**Cavia porcellus COX5B (Uncharacterized protein)**

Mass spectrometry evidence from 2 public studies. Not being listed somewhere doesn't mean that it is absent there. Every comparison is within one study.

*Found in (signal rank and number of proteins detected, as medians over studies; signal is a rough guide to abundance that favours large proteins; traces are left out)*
cochlea: no. 510 of 1300 (1 study)
retina: no. 1200 of 6600 (1 study)
sclera: no. 1500 of 6100 (1 study)
choroid: no. 2300 of 6700 (1 study)